## Mus musculus Gosr1 Golgi SNAP receptor complex member 1 [O88630]

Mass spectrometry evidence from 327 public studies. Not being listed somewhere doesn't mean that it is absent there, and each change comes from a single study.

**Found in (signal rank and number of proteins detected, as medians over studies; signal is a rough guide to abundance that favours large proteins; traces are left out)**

Paneth cells (Mus musculus with Salmonella enterica); no. 1000 of 4600 (1 study)
Paneth cells; no. 1200 of 4600 (1 study)
pancreatic islets; no. 1500 of 5700 (6 studies, 1000 to 2400)
colon epithelium (Mus musculus with Citrobacter rodentium); no. 1600 of 6300 (1 study)
colon epithelial cells; no. 1400 of 4700 (5 studies, 950 to 2900)
intestine; no. 1800 of 7600 (3 studies, 540 to 2700)
pancreas; no. 1800 of 7400 (2 studies, 1700 to 1800)
subcutaneous adipose tissue; no. 2100 of 8700 (1 study)
spinal cord macrophages; no. 2100 of 8400 (1 study)
adipose tissue; no. 2000 of 6500 (1 study)
primary neurons; no. 2400 of 9200 (1 study)
liver-recruited macrophages; no. 1700 of 4600 (1 study)
Hoxb8-derived macrophages; no. 1800 of 5100 (2 studies, 1800 to 1900)
visceral adipose tissue; no. 2400 of 8700 (1 study)
sublingual gland; no. 1600 of 3900 (1 study)
submandibular gland; no. 1600 of 3900 (1 study)
GT1-7 cells; no. 1600 of 3700 (1 study)
heart left ventricle; no. 1900 of 5000 (1 study)
gastric epithelial cells; no. 1800 of 4400 (1 study)
C2C12 myotubes; no. 2000 of 5300 (2 studies, 1900 to 2000)
CGR8 cells; no. 2100 of 6000 (1 study)
small intestine epithelium; no. 1900 of 4900 (1 study)
jejunum; no. 2400 of 7600 (2 studies, 1700 to 3100)
small cell lung cancer cells; no. 2100 of 5700 (1 study)
large intestine; no. 2400 of 7300 (1 study)
kidney tubules; no. 2200 of 6100 (2 studies, 2000 to 2400)
pulmonary artery smooth muscle cells; no. 1400 of 2200 (1 study)
bone marrow inflammatory monocytes; no. 2400 of 6700 (1 study)
intestinal epithelial cells; no. 2500 of 7300 (1 study)
BV-2 cells; no. 2300 of 6200 (3 studies, 1800 to 2800)
mast cells; no. 2400 of 6600 (1 study)
immortalized bone marrow-derived macrophages; no. 2200 of 5700 (2 studies, 1500 to 3000)
Neuro-2a cells; no. 2500 of 7200 (2 studies, 2300 to 2800)
fibroblasts; no. 2400 of 6400 (2 studies, 2300 to 2500)
mammary xenograft tumor (Homo sapiens with Mus musculus); no. 2800 of 8100 (1 study)
primary hepatocytes; no. 2200 of 4900 (2 studies, 1400 to 3000)
hepatoma cells; no. 2900 of 8600 (1 study)
microglia; no. 2600 of 7000 (5 studies, 630 to 3100)
cardiac endothelial cells; no. 1500 of 2100 (1 study)
osteoclasts; no. 1900 of 3400 (1 study)
astrocytes; no. 2600 of 6800 (2 studies, 2500 to 2800)
cancer-associated fibroblasts; no. 2400 of 5500 (1 study)
pericytes; no. 2300 of 5000 (1 study)
immortalized macrophages; no. 2300 of 4900 (1 study)
tenocytes; no. 2600 of 6200 (1 study)
pancreatic epithelial cells; no. 2400 of 5400 (1 study)
brown adipose tissue; no. 2600 of 6000 (5 studies, 1900 to 3100)
MEF cells; no. 2400 of 5100 (1 study)
calvarial osteoblasts; no. 2300 of 4800 (1 study)
colon; no. 3000 of 8200 (4 studies, 2600 to 3200)
bEnd.3 cells; no. 2400 of 5300 (2 studies, 2100 to 2700)
gonadal white adipocytes; no. 3000 of 7600 (1 study)
bone marrow-derived macrophages; no. 2700 of 6200 (7 studies, 1900 to 3200)
glomeruli; no. 3400 of 9700 (1 study)
stomach; no. 3000 of 7700 (3 studies, 1100 to 4900)
oocytes; no. 2100 of 3800 (4 studies, 770 to 2400)
liver sinusoidal endothelial cells; no. 2800 of 6500 (1 study)
spermatocytes; no. 2900 of 7000 (1 study)
spinal cord stem cell cultures; no. 2400 of 4900 (1 study)
skeletal muscle; no. 3000 of 7500 (2 studies, 1300 to 4800)
granulosa cells; no. 2000 of 3200 (1 study)
Hepa 1-6 cells; no. 2700 of 6100 (2 studies, 2600 to 2900)
spermatogonia; no. 3000 of 7300 (1 study)
kidney; no. 2900 of 6700 (10 studies, middle half 2600 to 3800)
3T3-L1 adipocytes; no. 1900 of 3000 (1 study)
B16-F10 cells; no. 3000 of 7400 (1 study)
fetal liver HSPCs; no. 2200 of 3800 (1 study)
KP-1 cells; no. 2200 of 3600 (1 study)
forebrain; no. 3100 of 7600 (1 study)
dorsal root ganglion; no. 3200 of 7900 (3 studies, 2900 to 3500)
intestinal crypts; no. 2200 of 3800 (2 studies, 2100 to 2300)
epididymal white adipose tissue; no. 2700 of 5500 (4 studies, 2500 to 4500)
bone marrow neutrophils; no. 2100 of 3400 (1 study)
small intestine; no. 2800 of 6000 (2 studies, 2500 to 3200)
primary myoblasts; no. 2800 of 6000 (1 study)
cardiac outflow tract; no. 2900 of 6200 (1 study)
hepatocytes; no. 3000 of 6600 (3 studies, 1800 to 3200)
splenic red pulp macrophages; no. 2900 of 6400 (1 study)
pancreatic cancer cells; no. 3100 of 7100 (1 study)
proximal colon; no. 2900 of 5900 (1 study)
MIN6 cells; no. 3400 of 8300 (1 study)
hippocampus; no. 3100 of 6900 (8 studies, middle half 3000 to 4500)
embryonic stem cells; no. 2800 of 5600 (11 studies, middle half 2400 to 3700)
mIMCD-3 cells; no. 2700 of 5100 (2 studies, 1700 to 3600)
embryonic fibroblasts; no. 3100 of 6600 (16 studies, middle half 2600 to 3400)
Th17 cells; no. 2900 of 6000 (1 study)
subcutaneous white adipose tissue; no. 3000 of 6100 (3 studies, 960 to 4300)
NIH-3T3 cells; no. 2900 of 5700 (5 studies, 1700 to 4400)
cultured microglia; no. 3200 of 7000 (1 study)
macrophages; no. 2800 of 5500 (2 studies, 2400 to 3300)
KPK cells; no. 2300 of 3700 (1 study)
B16 cells; no. 2900 of 5600 (1 study)
cortical neurons; no. 3200 of 6900 (3 studies, 2700 to 3600)
late 2-cell embryo; no. 2800 of 5200 (2 studies, 2700 to 2900)
testis; no. 3300 of 7200 (5 studies, 920 to 4200)
BMA3.1A7 cells; no. 2900 of 5500 (1 study)
liver; no. 3000 of 5700 (45 studies, middle half 2600 to 3400)
Th2 cells; no. 3300 of 7100 (1 study)
brain endothelial cells; no. 3000 of 5500 (3 studies, 2500 to 3800)
distal colon; no. 3100 of 6000 (1 study)
N9 microglia; no. 3200 of 6300 (1 study)
round spermatids; no. 3100 of 6100 (2 studies, 2700 to 3500)
hippocampal neurons; no. 3600 of 8000 (1 study)
blood myeloid cells; no. 3200 of 6000 (1 study)
aorta; no. 2800 of 4600 (2 studies, 2400 to 3200)
cerebral cortex; no. 3500 of 7000 (5 studies, 2200 to 4300)
kidney glomerulus; no. 3900 of 8800 (1 study)
RAW264.7 cells; no. 3300 of 6200 (1 study)
forebrain excitatory neurons; no. 2800 of 4700 (1 study)
gonadal adipose tissue; no. 3300 of 6400 (1 study)
late 1-cell embryo; no. 3000 of 5200 (2 studies)
forearm bone; no. 3300 of 6400 (1 study)
IMG microglial cells; no. 3700 of 7700 (2 studies, 2700 to 4600)
hematopoietic progenitor cells; no. 3400 of 6600 (1 study)
gastruloids; no. 3000 of 5000 (1 study)
peritoneal mast cells; no. 2900 of 4700 (1 study)
sperm; no. 2900 of 4600 (2 studies, 2400 to 3300)
J774A.1 cells; no. 3300 of 5900 (1 study)
CD4+ T cells; no. 3600 of 7100 (6 studies, 3200 to 4700)
spleen; no. 3800 of 7800 (8 studies, middle half 3400 to 4200)
ileum; no. 3400 of 6100 (1 study)
cerebellum; no. 3400 of 6300 (4 studies, 2900 to 4800)
CD8+ T cells; no. 3600 of 6900 (9 studies, middle half 3300 to 4200)
cytotoxic T cells; no. 3600 of 6700 (4 studies, 3000 to 4200)
thoracic aorta; no. 3900 of 7900 (1 study)
lymph node T cells; no. 3700 of 7000 (1 study)
C2C12 cells; no. 3500 of 6100 (2 studies, 3000 to 4000)
embryonic cerebral cortex; no. 3500 of 6200 (2 studies)
embryo head; no. 3800 of 7400 (1 study)
peritoneal exudate cells; no. 3100 of 4700 (1 study)
lung; no. 3700 of 6800 (8 studies, middle half 3200 to 3800)
colon (Mus musculus with Citrobacter rodentium); no. 3100 of 4700 (1 study)
peritoneal macrophages; no. 3700 of 6800 (1 study)
LLC cells; no. 3300 of 5500 (1 study)
prefrontal cortex; no. 3600 of 6400 (1 study)
MII oocytes; no. 3300 of 5200 (2 studies, 3200 to 3400)
femur; no. 3600 of 6200 (1 study)
pelvis; no. 3600 of 6100 (1 study)
retina; no. 4000 of 7500 (2 studies, 3300 to 4600)
bone marrow; no. 4000 of 7600 (2 studies, 3400 to 4600)
brain; no. 4000 of 7400 (13 studies, middle half 3700 to 4600)
blood progenitor cells; no. 4200 of 8300 (1 study)
posterior presomitic mesoderm; no. 4000 of 7400 (1 study)
head; no. 3600 of 5800 (1 study)
right ventricle; no. 3400 of 5100 (1 study)
left ventricle; no. 3400 of 5200 (2 studies, 3100 to 3800)
spleen B cells; no. 3700 of 5900 (2 studies)
cortical astrocytes; no. 3900 of 6500 (1 study)
T cells; no. 4000 of 6800 (2 studies, 3200 to 4800)
striatum; no. 4300 of 7800 (3 studies, 2800 to 4400)
LM3 cells; no. 3700 of 5800 (1 study)
paw skin; no. 4000 of 6900 (2 studies, 3500 to 4600)
embryo; no. 3700 of 5700 (1 study)
γδT17 cells; no. 3800 of 6100 (1 study)
activated splenocytes; no. 3500 of 5000 (1 study)
glomerulus; no. 3900 of 6300 (3 studies, 2500 to 3900)
Ba/F3 cells; no. 3800 of 5700 (1 study)
activated B cells; no. 4400 of 7800 (2 studies, 4200 to 4600)
heart; no. 4000 of 6200 (4 studies, 1700 to 4100)
MutuDC cells; no. 4000 of 6400 (1 study)
spinal cord neural stem cells; no. 3700 of 5400 (1 study)
thalamus; no. 4800 of 8800 (1 study)
hypothalamus; no. 4200 of 6700 (4 studies, 3500 to 4800)
somites; no. 4400 of 7500 (1 study)
anterior presomitic mesoderm; no. 4400 of 7500 (1 study)
diaphragm; no. 4000 of 6100 (1 study)
NSC-34 cells; no. 4100 of 6300 (1 study)
right atrium; no. 3800 of 5500 (1 study)
thymus; no. 4600 of 7900 (2 studies, 3700 to 5500)
lung fibroblasts; no. 4400 of 7100 (1 study)
ML-1 cells; no. 4400 of 7000 (1 study)
B cells; no. 4600 of 7200 (2 studies, 4600 to 4700)
sciatic nerve; no. 4700 of 7100 (2 studies, 4600 to 4800)
pluripotent stem cells; no. 4600 of 7000 (1 study)
ovary; no. 4600 of 6900 (2 studies, 3800 to 5400)
podocytes; no. 5200 of 7400 (1 study)

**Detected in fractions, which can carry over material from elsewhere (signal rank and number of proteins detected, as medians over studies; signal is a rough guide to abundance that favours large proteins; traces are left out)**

intestine, integral membranes; no. 430 of 1900 (1 study)
kidney, nuclear extract; no. 900 of 7200 (1 study)
brown adipocytes, mitochondria; no. 770 of 3200 (1 study)
GT1-7 cells, mitochondria; no. 850 of 3400 (1 study)
lung, nuclear extract; no. 1400 of 7400 (1 study)
liver, nuclear extract; no. 1400 of 6500 (1 study)
mesothelial cells, membranes; no. 1600 of 6000 (1 study)
small intestinal epithelial cells, membranes; no. 1900 of 6400 (1 study)

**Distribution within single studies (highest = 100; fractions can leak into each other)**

liver 100, kidney 64, brain 49
lung 100, large intestine 80, small intestine 73, stomach 59, down to brain 34
dorsal root ganglion 100, paw skin 64, dorsal spinal cord 56
fractions of 4T1 cells: 2800 g pellet 100, motile vesicles 59, blebbisomes 52, small extracellular vesicles 47, down to large extracellular vesicles 46

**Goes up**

whole aorta of Srf-floxed mice treated with tamoxifen | smooth muscle Srf knockout vs Cre-negative control | 1.7x (n=6)
primary B cells from mouse lymph nodes, activated in culture | LPS + IL-4 stimulation vs naive | 2.5x (n=3)
primary B cells from mouse lymph nodes | activated vs naive | 2.7x (n=3)
CD19+ B cells sorted from lymph nodes of adult C57BL/6 mice | LPS and IL-4 (24 h) vs naive | 1.5x (n=3)
B cells purified from lymph nodes of adult C57BL/6 mice | anti-CD40 + IL-4 (40 h) vs naive | 3.4x (n=3)
B cells purified from lymph nodes of adult C57BL/6 mice | anti-IgM (40 h) vs naive | 1.6x (n=3)
B cells purified from lymph nodes of adult C57BL/6 mice | anti-IgM + anti-CD40 + IL-4 (40 h) vs naive | 1.9x (n=3)
B cells purified from lymph nodes of adult C57BL/6 mice | anti-IgM + IL-4 (40 h) vs naive | 1.9x (n=3)
primary CD4+ T cells from mice transduced with an empty vector | CD3/CD28 activation for 24 h vs non-stimulated, empty vector | 1.5x (n=4)
primary CD4+ T cells from mice transduced with an empty vector | CD3/CD28 activation for 48 h vs non-stimulated, empty vector | 2x (n=4)
mouse embryonic fibroblasts and early iPSC colonies during reprogramming with Yamanaka factors | CYLD-deficient vs wild-type, day 3 of reprogramming | 1.5x (n=3)
immortalized mouse embryonic fibroblasts | Lonp1 siRNA knockdown vs non-targeting siRNA, both in Clpp knockout cells | 1.5x (n=3)
epididymal visceral white adipose tissue of mice | 8 weeks high-fat diet vs 8 weeks regular chow | 4.3x (n=5)
epididymal visceral white adipose tissue of mice | 4 weeks high-fat diet then 4 weeks chow vs 8 weeks regular chow | 4.9x (n=5)
islets of Langerhans from young adult mice | beta-cell Atg7 knockout vs littermate control | 1.5x (n=3)
primary hepatocytes isolated from liver of adult male C57BL/6NTac mice and 2D-cultured vs liver of adult male C57BL/6NTac mice | 24 h 2D culture of primary hepatocytes vs whole liver | 1.9x (n=8)
subcutaneous white adipose tissue of male C57BL/6J mice | cold (5 °C) vs thermoneutral (30 °C), 3 weeks | 1.6x (n=5)
murine T cells | hypoxia vs normoxia, wild type | 1.8x (n=4)

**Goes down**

cultured mouse cells with mutant ZNG1 vs cultured mouse cells with wild-type ZNG1 | ZNG1 mutant vs wild type, both with Beng50 | 1.7x (n=4)
mouse embryonic fibroblasts and early iPSC colonies during reprogramming with Yamanaka factors | day 3 vs day 0 of reprogramming, wild-type | 2.1x (n=3)
mouse embryonic fibroblasts and early iPSC colonies during reprogramming with Yamanaka factors | day 3 vs day 0 of reprogramming, CYLD-deficient | 1.9x (n=3)
mouse E14Tg2a embryonic stem cells | CHIR99021 only (PD0325901 withdrawn) for 3 days vs 2iL | 1.6x (n=3)
oocytes isolated from mouse ovaries | postnatal day 5 vs day 2 | 1.9x (n=6)

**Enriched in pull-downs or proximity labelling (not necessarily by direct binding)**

streptavidin pull-downs from L3-L5 dorsal root ganglia of adult mice fed biotin water | Advillin-Cre TurboID vs Cre-negative control, both given biotin water | 8.8x (n=8)
lysosome immunoprecipitates from liver of adult mice | LysoTag (L+) lysosome IP vs control (L-) IP | 45x (n=3)
streptavidin pull-downs from mouse P19 cells expressing gamma1-COP-ultraID vs streptavidin pull-downs from mouse P19 cells expressing ultraID-Ago2 | gamma1-COP-ultraID pull-down vs Ago2-ultraID pull-down, mock-treated | quantified only in gamma1-COP mock (n=3)
streptavidin pull-downs from mouse P19 cells expressing gamma2-COP-ultraID vs streptavidin pull-downs from mouse P19 cells expressing ultraID-Ago2 | gamma2-COP-ultraID pull-down vs Ago2-ultraID pull-down, mock-treated | quantified only in gamma2-COP mock (n=3)

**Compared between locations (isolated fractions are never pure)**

Mus musculus | isolated brain endothelial cells vs full brain tissue | 2.7x higher (n=4)
Mus musculus | distal vs proximal colon epithelium | 2.2x lower (n=4)
Mus musculus | dorsal spinal cord vs dorsal root ganglia | 1.8x lower (n=6)
Mus musculus nuclear extract | kidney vs liver, ZT4 | 1.9x higher (n=3)
Mus musculus | liver vs brain | 2x higher (n=2)

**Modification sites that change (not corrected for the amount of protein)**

S52 phosphorylation (O88630): ULK1/ULK2 double knockout mouse embryonic fibroblasts | HBSS starvation (1 h) vs fed DMEM, in ULK1-re-expressing cells | 5.3x lower (n=5)
S61 phosphorylation (O88630): ULK1/ULK2 double knockout mouse embryonic fibroblasts | human ULK1 re-expression vs vector control, both starved in HBSS | 4.8x higher (n=5)
Y149 phosphotyrosine (O88630): mouse NMuMG mammary epithelial cells stably expressing the indicated construct | Fgfr2 lacking exon 18 vs full-length Fgfr2 | 2.4x lower (n=3)
Y37 phosphotyrosine (O88630): mouse NMuMG mammary epithelial cells stably expressing the indicated construct | Fgfr2 lacking exon 18 vs full-length Fgfr2 | 2.2x lower (n=3)
Y50 phosphotyrosine (O88630): mouse NMuMG mammary epithelial cells stably expressing the indicated construct | Fgfr2 lacking exon 18 vs full-length Fgfr2 | 2x lower (n=3)
Y8 phosphotyrosine (O88630): mouse NMuMG mammary epithelial cells stably expressing the indicated construct | Fgfr2 lacking exon 18 vs full-length Fgfr2 | 2.1x lower (n=3)